Toxoplasma gondii TGGT1_247220, Nudix-type motif 9 isoform a family protein

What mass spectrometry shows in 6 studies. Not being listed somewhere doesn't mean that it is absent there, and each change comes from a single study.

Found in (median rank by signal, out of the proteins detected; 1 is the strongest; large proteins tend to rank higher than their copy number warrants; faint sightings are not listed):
* cultured cells: no. 540 of 2600 (1 study)
* tachyzoites: no. 780 of 4400 (3 studies, 660 to 860)

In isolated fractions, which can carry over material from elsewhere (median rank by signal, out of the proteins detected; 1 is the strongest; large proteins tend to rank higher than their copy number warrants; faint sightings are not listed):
* tachyzoites, secreted proteins: no. 45 of 610 (1 study)
* tachyzoites, vesicle-depleted supernatant: no. 45 of 510 (1 study)

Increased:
* Toxoplasma gondii infection vs uninfected — cultured human cells — quantified only in infected (n=6)